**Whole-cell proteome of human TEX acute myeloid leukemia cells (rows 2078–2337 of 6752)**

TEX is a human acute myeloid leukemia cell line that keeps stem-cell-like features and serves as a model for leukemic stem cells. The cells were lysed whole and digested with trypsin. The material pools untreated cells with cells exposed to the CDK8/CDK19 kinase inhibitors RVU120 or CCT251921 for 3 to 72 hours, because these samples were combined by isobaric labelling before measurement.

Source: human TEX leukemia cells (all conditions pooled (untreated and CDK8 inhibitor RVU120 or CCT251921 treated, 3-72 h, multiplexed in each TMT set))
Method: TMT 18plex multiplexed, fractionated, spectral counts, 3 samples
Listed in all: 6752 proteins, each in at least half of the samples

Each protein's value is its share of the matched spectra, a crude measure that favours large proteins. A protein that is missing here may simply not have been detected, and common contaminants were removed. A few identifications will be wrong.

MRPS5 (Small ribosomal subunit protein uS5m) [P82675]: 0.014%; UBXN7 (UBX domain-containing protein 7) [O94888]: 0.014%; RALA (Ras-related protein Ral-A) [P11233]: 0.014%; ATP2C1 (Calcium-transporting ATPase type 2C member 1) [P98194]: 0.014%; ALDH5A1 (Succinate-semialdehyde dehydrogenase, mitochondrial) [P51649]: 0.014%; HMGN2 (Non-histone chromosomal protein HMG-17) [P05204]: 0.014%; SLC25A24 (Mitochondrial adenyl nucleotide antiporter SLC25A24) [Q6NUK1]: 0.014%; ZNF804A/GPATCH8 (Zinc finger protein 804A) [Q7Z570]: 0.014%; PSD4 (PH and SEC7 domain-containing protein 4) [Q8NDX1]: 0.014%; SMAD2 (Mothers against decapentaplegic homolog 2) [Q15796]: 0.014%; DNAAF10 (Dynein axonemal assembly factor 10) [Q96MX6]: 0.014%; CDC23 (Cell division cycle protein 23 homolog) [Q9UJX2]: 0.014%; ACAA1 (3-ketoacyl-CoA thiolase, peroxisomal) [P09110]: 0.014%; QTRT1 (Queuine tRNA-ribosyltransferase catalytic subunit 1) [Q9BXR0]: 0.014%; SDF4 (45 kDa calcium-binding protein) [Q9BRK5]: 0.014%; POFUT1 (GDP-fucose protein O-fucosyltransferase 1) [Q9H488]: 0.014%; DNAJC11 (DnaJ homolog subfamily C member 11) [Q9NVH1]: 0.014%.
CDC40 (Pre-mRNA-processing factor 17) [O60508]: 0.014%; HCCS (Holocytochrome c-type synthase) [P53701]: 0.014%; AKT2 (RAC-beta serine/threonine-protein kinase) [P31751]: 0.014%; VPS35L (VPS35 endosomal protein-sorting factor-like) [Q7Z3J2]: 0.014%; SCAF1 (Splicing factor, arginine/serine-rich 19) [Q9H7N4]: 0.014%; NOTCH1 (Neurogenic locus notch homolog protein 1) [P46531]: 0.014%; PCYT2 (Ethanolamine-phosphate cytidylyltransferase) [Q99447]: 0.014%; COG7 (Conserved oligomeric Golgi complex subunit 7) [P83436]: 0.014%; MAPKAPK3 (MAP kinase-activated protein kinase 3) [Q16644]: 0.014%; AATF (Protein AATF) [Q9NY61]: 0.014%; TELO2 (Telomere length regulation protein TEL2 homolog) [Q9Y4R8]: 0.014%; PPM1A (Protein phosphatase 1A) [P35813]: 0.014%; DHFR/DHFR2 (Dihydrofolate reductase) [P00374]: 0.014%; RRS1 (Ribosome biogenesis regulatory protein homolog) [Q15050]: 0.014%; MBD3 (Methyl-CpG-binding domain protein 3) [O95983]: 0.014%; POLR1G (DNA-directed RNA polymerase I subunit RPA34) [O15446]: 0.014%; NEDD8 (Ubiquitin-like protein NEDD8) [Q15843]: 0.014%.
PRPF39 (Pre-mRNA-processing factor 39) [Q86UA1]: 0.013%; TIPRL (TIP41-like protein) [O75663]: 0.013%; TM9SF3 (Transmembrane 9 superfamily member 3) [Q9HD45]: 0.013%; PHGDH (D-3-phosphoglycerate dehydrogenase) [O43175]: 0.013%; AP1G2 (AP-1 complex subunit gamma-like 2) [O75843]: 0.013%; UBE4B (Ubiquitin conjugation factor E4 B) [O95155]: 0.013%; MICALL1 (MICAL-like protein 1) [Q8N3F8]: 0.013%; CCNK (Cyclin-K) [O75909]: 0.013%; FNTA (Protein farnesyltransferase/geranylgeranyltransferase type-1 subunit alpha) [P49354]: 0.013%; DENR (Density-regulated protein) [O43583]: 0.013%; ANAPC2 (Anaphase-promoting complex subunit 2) [Q9UJX6]: 0.013%; TIMELESS (Protein timeless homolog) [Q9UNS1]: 0.013%; EEFSEC (Selenocysteine-specific elongation factor) [P57772]: 0.013%; LYPLA2 (Acyl-protein thioesterase 2) [O95372]: 0.013%; IMP4 (U3 small nucleolar ribonucleoprotein protein IMP4) [Q96G21]: 0.013%; ACAT2 (Acetyl-CoA acetyltransferase, cytosolic) [Q9BWD1]: 0.013%; PDLIM7 (PDZ and LIM domain protein 7) [Q9NR12]: 0.013%.
RPL35A (Large ribosomal subunit protein eL33) [P18077]: 0.013%; SSR1 (Translocon-associated protein subunit alpha) [P43307]: 0.013%; ALS2 (Alsin) [Q96Q42]: 0.013%; HMMR (Hyaluronan mediated motility receptor) [O75330]: 0.013%; ZMPSTE24 (CAAX prenyl protease 1 homolog) [O75844]: 0.013%; RPL27A (Large ribosomal subunit protein uL15) [P46776]: 0.013%; PRDX4 (Peroxiredoxin-4) [Q13162]: 0.013%; NSMCE3 (Non-structural maintenance of chromosomes element 3 homolog) [Q96MG7]: 0.013%; OSBPL1A (Oxysterol-binding protein-related protein 1) [Q9BXW6]: 0.013%; UBR1 (E3 ubiquitin-protein ligase UBR1) [Q8IWV7]: 0.013%; DIAPH2 (Protein diaphanous homolog 2) [O60879]: 0.013%; NAA25 (N-alpha-acetyltransferase 25, NatB auxiliary subunit) [Q14CX7]: 0.013%; FKBP8 (Peptidyl-prolyl cis-trans isomerase FKBP8) [Q14318]: 0.013%; PRKAG1/PRKAG3 (5'-AMP-activated protein kinase subunit gamma-1) [P54619]: 0.013%; ZNF574 (Zinc finger protein 574) [Q6ZN55]: 0.013%; HMGCL/HMGCLL1 (Hydroxymethylglutaryl-CoA lyase, mitochondrial) [P35914]: 0.013%; DPP9 (Dipeptidyl peptidase 9) [Q86TI2]: 0.013%.
RMDN3 (Regulator of microtubule dynamics protein 3) [Q96TC7]: 0.013%; KMT2D (Histone-lysine N-methyltransferase 2D) [O14686]: 0.013%; NADSYN1 (Glutamine-dependent NAD(+) synthetase) [Q6IA69]: 0.013%; RAB31 (Ras-related protein Rab-31) [Q13636]: 0.013%; SYTL4 (Synaptotagmin-like protein 4) [Q96C24]: 0.013%; SNAP91/PICALM (Clathrin coat assembly protein AP180) [O60641]: 0.013%; DCAF7 (DDB1- and CUL4-associated factor 7) [P61962]: 0.013%; DNTTIP2 (Deoxynucleotidyltransferase terminal-interacting protein 2) [Q5QJE6]: 0.013%; STAT6 (Signal transducer and activator of transcription 6) [P42226]: 0.013%; SCYL1 (N-terminal kinase-like protein) [Q96KG9]: 0.013%; EHMT1 (Histone-lysine N-methyltransferase EHMT1) [Q9H9B1]: 0.013%; MVD (Diphosphomevalonate decarboxylase) [P53602]: 0.013%; GDI1 (Rab GDP dissociation inhibitor alpha) [P31150]: 0.013%; PDPR (Pyruvate dehydrogenase phosphatase regulatory subunit, mitochondrial) [Q8NCN5]: 0.013%; GPATCH4 (G patch domain-containing protein 4) [Q5T3I0]: 0.013%; HEATR5B (HEAT repeat-containing protein 5B) [Q9P2D3]: 0.013%; TERF2IP (Telomeric repeat-binding factor 2-interacting protein 1) [Q9NYB0]: 0.013%.
TRANK1 (TPR and ankyrin repeat-containing protein 1) [O15050]: 0.013%; KIT (Mast/stem cell growth factor receptor Kit) [P10721]: 0.013%; GRPEL1 (GrpE protein homolog 1, mitochondrial) [Q9HAV7]: 0.013%; LACTB (Serine beta-lactamase-like protein LACTB, mitochondrial) [P83111]: 0.013%; CLTB (Clathrin light chain B) [P09497]: 0.013%; ADD1/ADD2 (Alpha-adducin) [P35611]: 0.013%; CRYZ (Quinone oxidoreductase) [Q08257]: 0.013%; DCTN4 (Dynactin subunit 4) [Q9UJW0]: 0.013%; GCLC (Glutamate--cysteine ligase catalytic subunit) [P48506]: 0.013%; FAM98A (Protein FAM98A) [Q8NCA5]: 0.013%; FXR2 (RNA-binding protein FXR2) [P51116]: 0.013%; DCPS (m7GpppX diphosphatase) [Q96C86]: 0.013%; PPT1 (Palmitoyl-protein thioesterase 1) [P50897]: 0.013%; POLR3B (DNA-directed RNA polymerase III subunit RPC2) [Q9NW08]: 0.013%; MRPS31 (Small ribosomal subunit protein mS31) [Q92665]: 0.013%; GLUL (Glutamine synthetase) [P15104]: 0.013%; GTF3C3 (General transcription factor 3C polypeptide 3) [Q9Y5Q9]: 0.013%.
PTPRE (Receptor-type tyrosine-protein phosphatase epsilon) [P23469]: 0.013%; CHD2 (Chromodomain-helicase-DNA-binding protein 2) [O14647]: 0.013%; THOC7 (THO complex subunit 7) [Q6I9Y2]: 0.013%; PPP1R9B (Neurabin-2) [Q96SB3]: 0.013%; YJU2 (Splicing factor YJU2) [Q9BW85]: 0.013%; CCDC88C (Protein Daple) [Q9P219]: 0.013%; HERC1 (Probable E3 ubiquitin-protein ligase HERC1) [Q15751]: 0.013%; ATP1B3 (Sodium/potassium-transporting ATPase subunit beta-3) [P54709]: 0.013%; NUP37 (Nucleoporin Nup37) [Q8NFH4]: 0.013%; DOCK1 (Dedicator of cytokinesis protein 1) [Q14185]: 0.013%; CDKN2AIP (CDKN2A-interacting protein) [Q9NXV6]: 0.013%; NAP1L4 (Nucleosome assembly protein 1-like 4) [Q99733]: 0.013%; COQ5 (2-methoxy-6-polyprenyl-1,4-benzoquinol methylase, mitochondrial) [Q5HYK3]: 0.013%; FAH (Fumarylacetoacetase) [P16930]: 0.013%; BLM (RecQ-like DNA helicase BLM) [P54132]: 0.013%; KIFBP (KIF-binding protein) [Q96EK5]: 0.013%; SMARCD1 (SWI/SNF-related matrix-associated actin-dependent regulator of chromatin subfamily D member 1) [Q96GM5]: 0.013%.
POLR2H (DNA-directed RNA polymerases I, II, and III subunit RPABC3) [P52434]: 0.013%; RPIA (Ribose-5-phosphate isomerase) [P49247]: 0.013%; SLC4A1AP (Kanadaptin) [Q9BWU0]: 0.013%; S100A9 (Protein S100-A9) [P06702]: 0.013%; PRKAA2/PRKAA1 (5'-AMP-activated protein kinase catalytic subunit alpha-2) [P54646]: 0.013%; EEF1E1 (Eukaryotic translation elongation factor 1 epsilon-1) [O43324]: 0.013%; SETX (Probable helicase senataxin) [Q7Z333]: 0.013%; EIF2B5 (Translation initiation factor eIF2B subunit epsilon) [Q13144]: 0.013%; UBXN1 (UBX domain-containing protein 1) [Q04323]: 0.013%; ARMCX3 (Armadillo repeat-containing X-linked protein 3) [Q9UH62]: 0.013%; COIL (Coilin) [P38432]: 0.013%; DCAF13 (DDB1- and CUL4-associated factor 13) [Q9NV06]: 0.013%; KDM5B (Lysine-specific demethylase 5B) [Q9UGL1]: 0.013%; MBOAT7 (Membrane-bound acylglycerophosphatidylinositol O-acyltransferase MBOAT7) [Q96N66]: 0.013%; ARHGAP18 (Rho GTPase-activating protein 18) [Q8N392]: 0.013%; DDX55 (ATP-dependent RNA helicase DDX55) [Q8NHQ9]: 0.013%; WDR44 (WD repeat-containing protein 44) [Q5JSH3]: 0.013%.
SCYL2 (SCY1-like protein 2) [Q6P3W7]: 0.013%; NDUFB6 (NADH dehydrogenase [ubiquinone] 1 beta subcomplex subunit 6) [O95139]: 0.013%; EIF2B2 (Translation initiation factor eIF2B subunit beta) [P49770]: 0.013%; PAFAH1B3 (Platelet-activating factor acetylhydrolase IB subunit alpha1) [Q15102]: 0.013%; ATG2B (Autophagy-related protein 2 homolog B) [Q96BY7]: 0.013%; GTF3C5 (General transcription factor 3C polypeptide 5) [Q9Y5Q8]: 0.013%; UTP11 (Probable U3 small nucleolar RNA-associated protein 11) [Q9Y3A2]: 0.013%; SNX12 (Sorting nexin-12) [Q9UMY4]: 0.013%; NT5C2 (Cytosolic purine 5'-nucleotidase) [P49902]: 0.013%; EGLN1/EGLN3 (Egl nine homolog 1) [Q9GZT9]: 0.013%; PGM3 (Phosphoacetylglucosamine mutase) [O95394]: 0.013%; AFG2A (ATPase family gene 2 protein homolog A) [Q8NB90]: 0.013%; RBCK1 (RanBP-type and C3HC4-type zinc finger-containing protein 1) [Q9BYM8]: 0.013%; GTF2E2 (Transcription initiation factor IIE subunit beta) [P29084]: 0.013%; MON2 (Protein MON2 homolog) [Q7Z3U7]: 0.013%; PFDN5 (Prefoldin subunit 5) [Q99471]: 0.013%; ARFIP1 (Arfaptin-1) [P53367]: 0.013%.
MRI1 (Methylthioribose-1-phosphate isomerase) [Q9BV20]: 0.013%; CGAS (Cyclic GMP-AMP synthase) [Q8N884]: 0.013%; OXA1L (Mitochondrial inner membrane protein OXA1L) [Q15070]: 0.013%; CELF1 (CUGBP Elav-like family member 1) [Q92879]: 0.013%; EP400 (E1A-binding protein p400) [Q96L91]: 0.013%; PHKB (Phosphorylase b kinase regulatory subunit beta) [Q93100]: 0.013%; DDAH2 (Putative hydrolase DDAH2) [O95865]: 0.013%; HSD17B11 (Estradiol 17-beta-dehydrogenase 11) [Q8NBQ5]: 0.013%; MRPL1 (Large ribosomal subunit protein uL1m) [Q9BYD6]: 0.013%; SUGP2 (SURP and G-patch domain-containing protein 2) [Q8IX01]: 0.013%; TGOLN2 (Trans-Golgi network integral membrane protein 2) [O43493]: 0.013%; DGLUCY (D-glutamate cyclase, mitochondrial) [Q7Z3D6]: 0.013%; TBC1D13 (TBC1 domain family member 13) [Q9NVG8]: 0.013%; CHTF18 (Chromosome transmission fidelity protein 18 homolog) [Q8WVB6]: 0.013%; RIPK1 (Receptor-interacting serine/threonine-protein kinase 1) [Q13546]: 0.013%; RASA2 (Ras GTPase-activating protein 2) [Q15283]: 0.013%; RRP9 (U3 small nucleolar RNA-interacting protein 2) [O43818]: 0.013%.
QRICH1 (Transcriptional regulator QRICH1) [Q2TAL8]: 0.013%; EHMT2 (Histone-lysine N-methyltransferase EHMT2) [Q96KQ7]: 0.013%; IDH3G (Isocitrate dehydrogenase [NAD] subunit gamma, mitochondrial) [P51553]: 0.013%; ACSL3 (Fatty acid CoA ligase Acsl3) [O95573]: 0.013%; MAP4K4/MINK1 (Mitogen-activated protein kinase kinase kinase kinase 4) [O95819]: 0.013%; FHIP2A (FHF complex subunit HOOK interacting protein 2A) [Q5W0V3]: 0.013%; PRR12 (Proline-rich protein 12) [Q9ULL5]: 0.013%; SBF1 (Myotubularin-related protein 5) [O95248]: 0.013%; ABHD14B (Putative protein-lysine deacylase ABHD14B) [Q96IU4]: 0.013%; NCSTN (Nicastrin) [Q92542]: 0.013%; INTS13 (Integrator complex subunit 13) [Q9NVM9]: 0.013%; JAK1 (Tyrosine-protein kinase JAK1) [P23458]: 0.013%; COX6C (Cytochrome c oxidase subunit 6C) [P09669]: 0.013%; AP1M1/AP1M2 (AP-1 complex subunit mu-1) [Q9BXS5]: 0.013%; F11R (Junctional adhesion molecule A) [Q9Y624]: 0.013%; MRPL47 (Large ribosomal subunit protein uL29m) [Q9HD33]: 0.013%; LACTB2 (Endoribonuclease LACTB2) [Q53H82]: 0.013%.
AAAS (Aladin) [Q9NRG9]: 0.013%; RABGAP1 (Rab GTPase-activating protein 1) [Q9Y3P9]: 0.013%; NAXE (NAD(P)H-hydrate epimerase) [Q8NCW5]: 0.013%; TRIP6 (Thyroid receptor-interacting protein 6) [Q15654]: 0.013%; DNAJC1 (DnaJ homolog subfamily C member 1) [Q96KC8]: 0.013%; DDX49 (Probable ATP-dependent RNA helicase DDX49) [Q9Y6V7]: 0.013%; VPS26B (Vacuolar protein sorting-associated protein 26B) [Q4G0F5]: 0.013%; NDUFB7 (NADH dehydrogenase [ubiquinone] 1 beta subcomplex subunit 7) [P17568]: 0.013%; TASOR (Protein TASOR) [Q9UK61]: 0.013%; HEATR3 (HEAT repeat-containing protein 3) [Q7Z4Q2]: 0.013%; MPST (3-mercaptopyruvate sulfurtransferase) [P25325]: 0.013%; PSMD10 (26S proteasome non-ATPase regulatory subunit 10) [O75832]: 0.013%; ADRM1 (Proteasomal ubiquitin receptor ADRM1) [Q16186]: 0.013%; HLTF (Helicase-like transcription factor) [Q14527]: 0.013%; METTL13 (eEF1A lysine and N-terminal methyltransferase) [Q8N6R0]: 0.013%; WTAP (Pre-mRNA-splicing regulator WTAP) [Q15007]: 0.013%; SPAST (Spastin) [Q9UBP0]: 0.013%.
PSMB3 (Proteasome subunit beta type-3) [P49720]: 0.012%; INPP4B (Inositol polyphosphate 4-phosphatase type II) [O15327]: 0.012%; INTS7 (Integrator complex subunit 7) [Q9NVH2]: 0.012%; ABCB10 (ATP-binding cassette sub-family B member 10, mitochondrial) [Q9NRK6]: 0.012%; PHIP/BRWD1 (PH-interacting protein) [Q8WWQ0]: 0.012%; RABL6 (Rab-like protein 6) [Q3YEC7]: 0.012%; KGD4 (Alpha-ketoglutarate dehydrogenase component 4) [P82909]: 0.012%; MBNL2/MBNL1 (Muscleblind-like protein 2) [Q5VZF2]: 0.012%; TIAL1 (Nucleolysin TIAR) [Q01085]: 0.012%; CXXC1 (CXXC-type zinc finger protein 1) [Q9P0U4]: 0.012%; ANAPC5 (Anaphase-promoting complex subunit 5) [Q9UJX4]: 0.012%; ICAM3 (Intercellular adhesion molecule 3) [P32942]: 0.012%; MARK3/MARK1 (MAP/microtubule affinity-regulating kinase 3) [P27448]: 0.012%; SLC25A13 (Electrogenic aspartate/glutamate antiporter SLC25A13, mitochondrial) [Q9UJS0]: 0.012%; TNFAIP2 (Tumor necrosis factor alpha-induced protein 2) [Q03169]: 0.012%; PIGT (GPI-anchor transamidase component PIGT) [Q969N2]: 0.012%; CEP55 (Centrosomal protein of 55 kDa) [Q53EZ4]: 0.012%.
NUFIP2 (FMR1-interacting protein NUFIP2) [Q7Z417]: 0.012%; ABHD10 (Palmitoyl-protein thioesterase ABHD10, mitochondrial) [Q9NUJ1]: 0.012%; TRMT5 (tRNA (guanine(37)-N(1))-methyltransferase) [Q32P41]: 0.012%; TEC (Tyrosine-protein kinase Tec) [P42680]: 0.012%; SUMF2 (Inactive C-alpha-formylglycine-generating enzyme 2) [Q8NBJ7]: 0.012%; KDM6A (Lysine-specific demethylase 6A) [O15550]: 0.012%; CLTA (Clathrin light chain A) [P09496]: 0.012%; CORO1B (Coronin-1B) [Q9BR76]: 0.012%; UPF3B (Regulator of nonsense transcripts 3B) [Q9BZI7]: 0.012%; LTN1 (E3 ubiquitin-protein ligase listerin) [O94822]: 0.012%; LEMD3 (Inner nuclear membrane protein Man1) [Q9Y2U8]: 0.012%; DAZAP1 (DAZ-associated protein 1) [Q96EP5]: 0.012%; HNRNPLL (Heterogeneous nuclear ribonucleoprotein L-like) [Q8WVV9]: 0.012%; SAR1A (Small COPII coat GTPase SAR1A) [Q9NR31]: 0.012%; KATNB1 (Katanin p80 WD40 repeat-containing subunit B1) [Q9BVA0]: 0.012%; NDUFA12 (NADH dehydrogenase [ubiquinone] 1 alpha subcomplex subunit 12) [Q9UI09]: 0.012%; LSM14A (Protein LSM14 homolog A) [Q8ND56]: 0.012%.
UCHL3 (Ubiquitin carboxyl-terminal hydrolase isozyme L3) [P15374]: 0.012%; FOXRED1 (FAD-dependent oxidoreductase domain-containing protein 1) [Q96CU9]: 0.012%; GSK3B (Glycogen synthase kinase-3 beta) [P49841]: 0.012%; NENF (Neudesin) [Q9UMX5]: 0.012%; STAU1 (Double-stranded RNA-binding protein Staufen homolog 1) [O95793]: 0.012%; RABGAP1L (Rab GTPase-activating protein 1-like) [Q5R372]: 0.012%; DYNLL1 (Dynein light chain 1, cytoplasmic) [P63167]: 0.012%; HMGB3 (High mobility group protein B3) [O15347]: 0.012%; GUSB (Beta-glucuronidase) [P08236]: 0.012%; MAP7D1 (MAP7 domain-containing protein 1) [Q3KQU3]: 0.012%; SRGAP2/SRGAP2C/SRGAP2B (SLIT-ROBO Rho GTPase-activating protein 2) [O75044]: 0.012%; RASA3 (Ras GTPase-activating protein 3) [Q14644]: 0.012%; STXBP5 (Syntaxin-binding protein 5) [Q5T5C0]: 0.012%; MED1 (Mediator of RNA polymerase II transcription subunit 1) [Q15648]: 0.012%; ANP32E (Acidic leucine-rich nuclear phosphoprotein 32 family member E) [Q9BTT0]: 0.012%; SNX17 (Sorting nexin-17) [Q15036]: 0.012%; POLR3C (DNA-directed RNA polymerase III subunit RPC3) [Q9BUI4]: 0.012%.
POGLUT1 (Protein O-glucosyltransferase 1) [Q8NBL1]: 0.012%; NSD3 (Histone-lysine N-methyltransferase NSD3) [Q9BZ95]: 0.012%; TECR (Very-long-chain enoyl-CoA reductase) [Q9NZ01]: 0.012%; ADGRE5 (Adhesion G protein-coupled receptor E5) [P48960]: 0.012%; GADD45GIP1 (Large ribosomal subunit protein mL64) [Q8TAE8]: 0.012%.